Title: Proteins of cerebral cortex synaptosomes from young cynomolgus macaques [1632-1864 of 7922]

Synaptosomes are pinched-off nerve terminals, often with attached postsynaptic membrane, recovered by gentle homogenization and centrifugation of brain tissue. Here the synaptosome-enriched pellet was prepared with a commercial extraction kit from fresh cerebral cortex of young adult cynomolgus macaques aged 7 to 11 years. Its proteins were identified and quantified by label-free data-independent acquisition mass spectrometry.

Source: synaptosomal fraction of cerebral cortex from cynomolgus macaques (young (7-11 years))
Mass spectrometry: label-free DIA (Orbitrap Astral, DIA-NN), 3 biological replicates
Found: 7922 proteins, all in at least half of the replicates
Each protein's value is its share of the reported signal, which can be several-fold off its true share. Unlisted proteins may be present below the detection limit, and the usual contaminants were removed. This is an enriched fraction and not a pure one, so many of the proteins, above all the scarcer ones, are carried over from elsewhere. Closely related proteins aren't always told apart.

A0A7N9CCF0 (6.8 kDa mitochondrial proteolipid) [79 ppm]
FAM98B (Family with sequence similarity 98 member B) [79 ppm]
L2HGDH (L-2-hydroxyglutarate dehydrogenase, mitochondrial) [79 ppm]
ATAD3C (AAA+ ATPase domain-containing protein) [78 ppm]
RAB4B (Ras-related protein Rab-4) [78 ppm]
CALB1 (Calbindin) [78 ppm]
OCIAD2 (OCIA domain containing 2) [78 ppm]
COPS3 (COP9 signalosome complex subunit 3) [78 ppm]
CAMK1D (Calcium/calmodulin dependent protein kinase ID) [78 ppm]
ENOPH1 (Enolase-phosphatase E1) [78 ppm]
A0A2K5UQP2 (Small ribosomal subunit protein uS8) [78 ppm]
NELL2 (Protein kinase C-binding protein NELL2) [78 ppm]
A0A2K5X0C4 (Prolactin regulatory element-binding protein) [78 ppm]
PPIH (Peptidyl-prolyl cis-trans isomerase) [78 ppm]
COX7A1 (Cytochrome c oxidase subunit 7A1, mitochondrial) [78 ppm]
DNM2 (dynamin GTPase) [78 ppm]
UBAP2L (Ubiquitin associated protein 2 like) [77 ppm]
GABRB3 (Gamma-aminobutyric acid type A receptor subunit beta3) [77 ppm]
DIABLO (Direct IAP-binding protein with low pI) [77 ppm]
A0A2K5VVB6 (Prealbumin-like fold domain-containing protein) [77 ppm]
A0A2K5VA40 (40S ribosomal protein S4) [77 ppm]
FHIT (Bis(5'-adenosyl)-triphosphatase) [77 ppm]
PIR (Pirin) [77 ppm]
FARP1 (FERM, ARHGEF and pleckstrin domain-containing protein 1) [77 ppm]
STRN3 (Striatin 3) [77 ppm]
C2CD2L (C2CD2 like) [77 ppm]
ANP32A (Acidic leucine-rich nuclear phosphoprotein 32 family member) [77 ppm]
PFDN5 (Prefoldin subunit 5) [77 ppm]
HECTD1 (E3 ubiquitin-protein ligase) [77 ppm]
ELOA (Elongin-A) [77 ppm]
COMT (Catechol O-methyltransferase) [77 ppm]
MAGI1 (Membrane associated guanylate kinase, WW and PDZ domain containing 1) [76 ppm]
LRRC73 (Leucine rich repeat containing 73) [76 ppm]
ADSS (Adenylosuccinate synthetase isozyme 2) [76 ppm]
PTCD2 (Pentatricopeptide repeat-containing protein 2, mitochondrial) [76 ppm]
TJP2 (Tight junction protein 2) [76 ppm]
CLIP1 (CAP-Gly domain containing linker protein 1) [76 ppm]
RIMS3 (Regulating synaptic membrane exocytosis 3) [76 ppm]
TMEM126A (Transmembrane protein 126A) [76 ppm]
ATXN2L (Ataxin 2 like) [76 ppm]
EPRS1 (proline--tRNA ligase) [76 ppm]
A0A2K5TQS1 (GRIP domain-containing protein) [76 ppm]
NMRAL1 (NmrA-like family domain-containing protein 1) [76 ppm]
A0A2K5UXU9 (Small ribosomal subunit protein uS19) [76 ppm]
NADK2 (NAD kinase 2, mitochondrial) [76 ppm]
SCN2B (Sodium voltage-gated channel beta subunit 2) [76 ppm]
POLDIP2 (DNA polymerase delta interacting protein 2) [76 ppm]
AFDN (Afadin, adherens junction formation factor) [75 ppm]
RPL26 (Large ribosomal subunit protein uL24) [75 ppm]
PBDC1 (Polysaccharide biosynthesis domain containing 1) [75 ppm]
JAM3 (Junctional adhesion molecule 3) [75 ppm]
TARDBP (TAR DNA-binding protein 43) [75 ppm]
DLGAP4 (DLG associated protein 4) [75 ppm]
ADISSP (Adipose-secreted signaling protein) [75 ppm]
SORL1 (Sortilin-related receptor) [75 ppm]
A0A7N9CU18 (Malectin domain-containing protein) [75 ppm]
WDR77 (Methylosome protein WDR77) [75 ppm]
CYRIA (CYFIP-related Rac1 interactor A) [75 ppm]
NPC2 (NPC intracellular cholesterol transporter 2) [75 ppm]
ANKMY2 (Ankyrin repeat and MYND domain containing 2) [75 ppm]
G7P145 (Mitochondrial fission 1 protein) [75 ppm]
DAP3 (Small ribosomal subunit protein mS29) [75 ppm]
OXSM (3-oxoacyl-[acyl-carrier-protein] synthase, mitochondrial) [75 ppm]
COPZ1 (Coatomer subunit zeta) [75 ppm]
GABRB2 (Gamma-aminobutyric acid receptor subunit beta-2) [75 ppm]
FKBP1A (peptidylprolyl isomerase) [75 ppm]
A0A2K5U939 (Destrin) [75 ppm]
ARPIN (Arpin) [75 ppm]
RPL35A (Large ribosomal subunit protein eL33) [74 ppm]
CPD (Carboxypeptidase D) [74 ppm]
RPL18 (Large ribosomal subunit protein eL18) [74 ppm]
SCFD1 (Sec1 family domain containing 1) [74 ppm]
SEC31A (Protein transport protein Sec31A) [74 ppm]
GNAI2 (Guanine nucleotide-binding protein G(i) subunit alpha-2) [74 ppm]
WARS1 (Tryptophan--tRNA ligase, cytoplasmic) [74 ppm]
ARID1A (AT-rich interaction domain 1A) [74 ppm]
LAMP5 (Lysosomal associated membrane protein family member 5) [74 ppm]
NACAD (NAC alpha domain containing) [74 ppm]
DARS1 (Aspartate--tRNA ligase, cytoplasmic) [74 ppm]
HEBP1 (Heme-binding protein 1) [74 ppm]
RRAGC (Ras-related GTP-binding protein) [74 ppm]
AGFG2 (ArfGAP with FG repeats 2) [74 ppm]
DMAC2 (Distal membrane-arm assembly complex protein 2) [74 ppm]
ADGRG1 (Adhesion G-protein coupled receptor G1) [74 ppm]
A0A2K5UQZ7 (Large ribosomal subunit protein uL1m) [74 ppm]
ACADVL (Very long-chain specific acyl-CoA dehydrogenase, mitochondrial) [73 ppm]
MATR3 (Matrin 3) [73 ppm]
CAT (Catalase) [73 ppm]
GGA3 (Golgi associated, gamma adaptin ear containing, ARF binding protein 3) [73 ppm]
CSE1L (Exportin-2) [73 ppm]
NHERF2 (NHERF family PDZ scaffold protein 2) [73 ppm]
HPCA (Neuron-specific calcium-binding protein hippocalcin) [73 ppm]
BRAF (non-specific serine/threonine protein kinase) [73 ppm]
MDP1 (Magnesium dependent phosphatase 1) [73 ppm]
GFUS (GDP-L-fucose synthase) [73 ppm]
A0A2K5UIY9 (Kinesin motor domain-containing protein) [73 ppm]
A0A2K5WJD9 (DNA2/NAM7 helicase-like C-terminal domain-containing protein) [73 ppm]
TPP2 (Tripeptidyl-peptidase 2) [73 ppm]
KRT7 (Keratin, type II cytoskeletal 7) [73 ppm]
GFM1 (Elongation factor G, mitochondrial) [72 ppm]
TXNRD1 (Thioredoxin reductase 1, cytoplasmic) [72 ppm]
BPHL (Biphenyl hydrolase like) [72 ppm]
PPP2R2A (Serine/threonine-protein phosphatase 2A 55 kDa regulatory subunit B alpha isoform) [72 ppm]
WASHC1 (WH2 domain-containing protein) [72 ppm]
RMDN3 (Regulator of microtubule dynamics protein 3) [72 ppm]
DYNC1I1 (Dynein cytoplasmic 1 intermediate chain 1) [72 ppm]
EMILIN2 (Elastin microfibril interfacer 2) [72 ppm]
UGGT1 (UDP-glucose glycoprotein glucosyltransferase 1) [72 ppm]
GMPR2 (GMP reductase) [72 ppm]
SEC13 (Protein SEC13 homolog) [72 ppm]
GSPT1 (G1 to S phase transition 2) [72 ppm]
PSMD14 (26S proteasome non-ATPase regulatory subunit 14) [72 ppm]
MTUS2 (Microtubule associated scaffold protein 2) [72 ppm]
GNPDA1 (Glucosamine-6-phosphate isomerase) [72 ppm]
RTN4RL2 (Reticulon 4 receptor like 2) [72 ppm]
COPS2 (COP9 signalosome complex subunit 2) [72 ppm]
ARHGAP21 (Rho GTPase activating protein 21) [72 ppm]
TRIM9 (RING-type E3 ubiquitin transferase) [72 ppm]
ZNF207 (Zinc finger protein 207) [72 ppm]
CARM1 (Histone-arginine methyltransferase CARM1) [71 ppm]
GNG5 (Guanine nucleotide-binding protein subunit gamma) [71 ppm]
XPNPEP1 (X-prolyl aminopeptidase 1) [71 ppm]
MTX1 (Metaxin-1) [71 ppm]
MT2 (Metallothionein-2) [71 ppm]
EIF3J (Eukaryotic translation initiation factor 3 subunit J) [71 ppm]
SLC25A27 (Solute carrier family 25 member 27) [71 ppm]
U2AF2 (Splicing factor U2AF subunit) [71 ppm]
A0A2K5V2M6 (Mitochondrial import inner membrane translocase subunit TIM50) [71 ppm]
AKAP9 (A-kinase anchoring protein 9) [71 ppm]
LRFN5 (Leucine rich repeat and fibronectin type III domain containing 5) [71 ppm]
Q4R5D8 (COP9 signalosome complex subunit 2) [71 ppm]
CLIP3 (CAP-Gly domain-containing linker protein 3) [71 ppm]
A0A2K5X8X8 (Transcription factor BTF3) [71 ppm]
EIF3I (Eukaryotic translation initiation factor 3 subunit I) [71 ppm]
MPC2 (Mitochondrial pyruvate carrier) [71 ppm]
RGS12 (Regulator of G protein signaling 12) [71 ppm]
CHGA (Chromogranin-A) [71 ppm]
MRPL3 (Large ribosomal subunit protein uL3m) [71 ppm]
SYN3 (Synapsin III) [71 ppm]
ANXA4 (Annexin) [70 ppm]
EIF3G (Eukaryotic translation initiation factor 3 subunit G) [70 ppm]
LNPK (Endoplasmic reticulum junction formation protein lunapark) [70 ppm]
GCA (Grancalcin) [70 ppm]
A0A2K5WK94 (Serine/threonine-protein phosphatase) [70 ppm]
LCMT1 (Leucine carboxyl methyltransferase 1) [70 ppm]
GRM2 (Glutamate metabotropic receptor 2) [70 ppm]
D2HGDH (D-2-hydroxyglutarate dehydrogenase, mitochondrial) [70 ppm]
APEH (Acylamino-acid-releasing enzyme) [70 ppm]
ENAH (ENAH actin regulator) [70 ppm]
MTX3 (Metaxin) [70 ppm]
C1QA (Complement C1q subcomponent subunit A) [70 ppm]
SLC14A1 (Urea transporter 1) [70 ppm]
RAP2B (Ras-related protein Rap-2) [70 ppm]
TBC1D17 (TBC1 domain family member 17) [70 ppm]
THNSL1 (Threonine synthase-like 1) [70 ppm]
SMS (Spermine synthase) [70 ppm]
GATB (Glutamyl-tRNA(Gln) amidotransferase subunit B, mitochondrial) [70 ppm]
SLC22A23 (Solute carrier family 22 member 23) [70 ppm]
A0A2K5W679 (Large ribosomal subunit protein bL33m) [70 ppm]
TUBAL3 (Tubulin alpha chain) [70 ppm]
APPL2 (Adaptor protein, phosphotyrosine interacting with PH domain and leucine zipper 2) [69 ppm]
EIF3K (Eukaryotic translation initiation factor 3 subunit K) [69 ppm]
DNAJB11 (DnaJ homolog subfamily B member 11) [69 ppm]
RRBP1 (Ribosome binding protein 1) [69 ppm]
BUB3 (Mitotic checkpoint protein BUB3) [69 ppm]
A0A7N9IA07 (BAAT/Acyl-CoA thioester hydrolase C-terminal domain-containing protein) [69 ppm]
CLTCL1 (Clathrin heavy chain) [69 ppm]
MRPL53 (Large ribosomal subunit protein mL53) [69 ppm]
SPART (Spartin) [69 ppm]
PGM1 (Phosphoglucomutase-1) [69 ppm]
SV2C (Synaptic vesicle glycoprotein 2C) [69 ppm]
ALYREF (Aly/REF export factor) [69 ppm]
SNX1 (Sorting nexin-1) [69 ppm]
A0A7N9DBQ6 (J domain-containing protein) [69 ppm]
GSTZ1 (maleylacetoacetate isomerase) [69 ppm]
NPTXR (Neuronal pentraxin receptor) [69 ppm]
ATG7 (Ubiquitin-like modifier-activating enzyme ATG7) [69 ppm]
DOCK9 (Dedicator of cytokinesis 9) [69 ppm]
PPTC7 (Protein phosphatase) [68 ppm]
NDUFAF2 (NADH:ubiquinone oxidoreductase complex assembly factor 2) [68 ppm]
KYAT1 (Kynurenine aminotransferase 1) [68 ppm]
UCHL3 (Ubiquitin carboxyl-terminal hydrolase) [68 ppm]
SNAPIN (SNARE-associated protein Snapin) [68 ppm]
CEP41 (Centrosomal protein 41) [68 ppm]
USP10 (Ubiquitin carboxyl-terminal hydrolase) [68 ppm]
CALCOCO1 (Calcium-binding and coiled-coil domain-containing protein 1) [68 ppm]
KHDRBS3 (KH RNA binding domain containing, signal transduction associated 3) [68 ppm]
SAP30BP (SAP30 binding protein) [68 ppm]
ENDOD1 (Endonuclease domain containing 1) [68 ppm]
PREX1 (Phosphatidylinositol-3,4,5-trisphosphate dependent Rac exchange factor 1) [68 ppm]
SRCAP (Snf2 related CREBBP activator protein) [68 ppm]
GRM5 (Glutamate metabotropic receptor 5) [68 ppm]
ELAVL1 (ELAV-like protein) [68 ppm]
MLST8 (Target of rapamycin complex subunit LST8) [67 ppm]
MECR (Enoyl-[acyl-carrier-protein] reductase, mitochondrial) [67 ppm]
ESYT1 (Extended synaptotagmin 1) [67 ppm]
SLC9A6 (Sodium/hydrogen exchanger) [67 ppm]
TRIM32 (RING-type E3 ubiquitin transferase) [67 ppm]
COQ3 (Ubiquinone biosynthesis O-methyltransferase, mitochondrial) [67 ppm]
EDC4 (Enhancer of mRNA-decapping protein 4) [67 ppm]
CLEC2L (C-type lectin domain family 2 member L) [67 ppm]
SLC25A23 (Solute carrier family 25 member 23) [67 ppm]
ADO (2-aminoethanethiol dioxygenase) [67 ppm]
STK39 (non-specific serine/threonine protein kinase) [67 ppm]
CMTM5 (CKLF like MARVEL transmembrane domain containing 5) [67 ppm]
ACSS1 (Acetyl-coenzyme A synthetase) [67 ppm]
DDHD2 (DDHD domain containing 2) [67 ppm]
SLK (non-specific serine/threonine protein kinase) [67 ppm]
MLC1 (Membrane protein MLC1) [66 ppm]
CLPB (Caseinolytic mitochondrial matrix peptidase chaperone subunit B) [66 ppm]
MFF (Mitochondrial fission factor) [66 ppm]
ACSL3 (long-chain-fatty-acid--CoA ligase) [66 ppm]
PRKCE (Protein kinase C) [66 ppm]
YARS1 (Tyrosine--tRNA ligase) [66 ppm]
FECH (Ferrochelatase) [66 ppm]
AIMP1 (Aminoacyl tRNA synthetase complex interacting multifunctional protein 1) [66 ppm]
PMPCA (Mitochondrial-processing peptidase subunit alpha) [66 ppm]
PRPF19 (Pre-mRNA-processing factor 19) [66 ppm]
NAA16 (N-alpha-acetyltransferase 16, NatA auxiliary subunit) [66 ppm]
PRRT1 (Proline rich transmembrane protein 1) [65 ppm]
NAGK (N-acetyl-D-glucosamine kinase) [65 ppm]
BOLA1 (BolA family member 1) [65 ppm]
STX6 (Syntaxin-6) [65 ppm]
PCYOX1L (Prenylcysteine oxidase 1 like) [65 ppm]
SYT17 (Synaptotagmin-17) [65 ppm]
CBARP (CACN subunit beta associated regulatory protein) [65 ppm]
SCO2 (Synthesis of cytochrome C oxidase 2) [65 ppm]
UBE2O (Ubiquitin conjugating enzyme E2 O) [65 ppm]
TLN1 (Talin 1) [65 ppm]
PSMB5 (Proteasome subunit beta) [65 ppm]
UQCC1 (Ubiquinol-cytochrome c reductase complex assembly factor 1) [65 ppm]
DTNA (Dystrobrevin alpha) [65 ppm]
G7NY00 (U8 snoRNA-decapping enzyme) [65 ppm]